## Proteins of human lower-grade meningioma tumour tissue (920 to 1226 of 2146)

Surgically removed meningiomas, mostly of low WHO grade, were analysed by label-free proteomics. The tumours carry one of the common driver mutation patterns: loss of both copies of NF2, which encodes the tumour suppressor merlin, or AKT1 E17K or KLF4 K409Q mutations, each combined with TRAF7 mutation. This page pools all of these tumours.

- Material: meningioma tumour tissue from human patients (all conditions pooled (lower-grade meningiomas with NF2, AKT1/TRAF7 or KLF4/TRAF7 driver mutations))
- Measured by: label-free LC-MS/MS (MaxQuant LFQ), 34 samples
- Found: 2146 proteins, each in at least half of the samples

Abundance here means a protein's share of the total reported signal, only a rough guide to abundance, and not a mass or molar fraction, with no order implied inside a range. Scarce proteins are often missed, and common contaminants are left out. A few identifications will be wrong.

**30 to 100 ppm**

- A1BG
- AAMDC
- ACAT2
- ACP1
- ACTR1B
- AGT
- AHSG
- AIMP1
- ALDH1L2
- ALOX5AP
- ANK1
- ANO6
- APCS
- APOE
- ARL3
- ARPC5L
- ATP5J2-PTCD1
- B2RDX5 cDNA, FLJ96812, highly similar to Homo sapiens threonyl-tRNA synthetase (TARS), mRNA
- BCAM
- BIN1
- BLMH
- BPGM
- C9
- CACNA2D1
- CACNA2D2
- CARHSP1
- CAST
- CBX1
- CBX3
- CCDC50
- CCS
- CDH1
- CDS2
- CFB
- CIRBP
- CISD2
- CLIC2
- CLIC6
- CLIP1
- CLIP2
- CNP
- COPS4
- COPS7A
- COPS8
- CORO1B
- CPNE1
- CPPED1
- CRK
- CSNK2A1/CSNK2A3
- CSPG4
- CTNND1
- CUL5
- DDX3X
- DIABLO
- DKFZp686C11235
- DLAT
- DNM1L
- DNPEP
- DPM1
- DUT
- DYNC1I2
- DYNLT3
- ECHDC1
- EEF1B2
- EFTUD2
- EGFR
- EIF1/EIF1B
- EIF2S1
- EIF2S3/EIF2S3B
- EIF3C/EIF3CL
- EIF3K
- EIF4G1
- ELOB
- EMD
- EMILIN1
- EML4
- EPN1
- ERO1A
- ESYT2
- FAM114A1
- FAM120A
- FAM98B
- FCER1G
- FDPS
- FGA
- FKBP4
- FLII
- FLOT1
- FMOD
- FUNDC2
- FUS
- FXYD1
- GAA
- GARS1
- GCLC
- GGCT
- GLUL
- GMPPB
- GNAQ
- GNG12
- GNPDA1
- GOT1
- GPD1L
- GPX3
- GTF2I
- GUK1
- H1-0
- H1-2
- H2AC21
- HARS1
- HDDC2
- HDHD2
- HDLBP
- HEXB
- HGS
- HIBADH
- HIBCH
- HLA-DRB1
- HMGB2
- HNRNPH3
- HNRNPUL2
- HSPH1
- IAH1
- IARS1
- IGHM
- IMPDH2
- ITGAM
- ITIH2
- JAM2
- JAM3
- KARS1
- LAMTOR1
- LANCL1
- LARS1
- LASP1
- LEPR
- LMAN1
- LONP1
- LPCAT3
- LRPAP1
- LRRC57
- LYPLA1
- MACROH2A2
- MAPK3
- MAT2A
- MOB1A/MOB1B
- MPC2
- MPI
- MPST
- MTAP
- MTCH2
- MTDH
- MYL1
- NARS1
- NCKAP1
- NDUFA12
- NDUFA5
- NDUFA7
- NDUFA9
- NDUFB10
- NDUFB4
- NDUFB5
- NDUFS5
- NDUFV1
- NDUFV2
- NEDD8
- NIT1
- NOMO1/NOMO3/NOMO2
- NPC2
- NQO2
- NT5C
- NUCB1
- OAT
- ORM1
- OSBP
- OXCT1
- P4HA1
- PA2G4
- PAFAH1B3
- PAICS
- PALM
- PALS2
- PCBD1
- PCCA
- PDHB
- PEF1
- PGAP1
- PIN1
- PITPNB
- PML
- PPIL3
- PPP1R12A
- PPP2CA
- PPP2R2A
- PPT1
- PRAF2
- PRKACA
- PRNP
- PRPS1
- PSMB9
- PSMC1
- PSMC2
- PSMC3
- PSMD12
- PSMD13
- PSMD4
- PSMD7
- PSMD8
- QDPR
- RAB21
- RAB35
- RAB5C
- RAB8A
- RAB8B
- RAD50
- RALY
- RANBP1
- RAP2B
- RARS1
- RBM3
- RBM8A
- RBP1
- RMDN1
- RPL10
- RPL13A
- RPL15
- RPL19
- RPL24
- RPL32
- RPL35
- RPL35A
- RPS21
- RPS24
- RPS26/RPS26P11
- RPS27
- RPS27L
- RTRAF
- SACM1L
- SDCBP
- SEC24C
- SEC61B
- SH3BP4
- SH3GLB2
- SHMT2
- SLC12A2
- SLC20A2
- SLC25A12
- SLC25A4
- SLC2A1
- SLC35A4
- SLC44A1
- SLC47A1
- SMC1A
- SNRNP200
- SNRPA
- SNRPA1
- SNX5
- SOD1
- SOD3
- SPAG9
- SPCS3
- SPR
- SPTA1
- SPTB
- SRI
- SRM
- SRP14
- SRP72
- SRP9
- SRSF7
- SSR1
- STAB2
- STOM
- STOML2
- STRAP
- STT3B
- SUB1
- SUCLG1
- SURF4
- SYPL1
- TBCB
- TBCD
- THBS1
- TMED4
- TMSB10
- TMSB4X
- TNKS1BP1
- TPPP3
- TRAPPC3
- TRMT112
- TSNAX
- TST
- TUBB3
- TWF2
- TXNL1
- UBE2L3/UBE2L5
- UBR4
- UCHL3
- UFC1
- UPF1
- USP9X
- VAMP2
- VPS26A
- VPS28
- XRN2
- YBX3
- YWHAB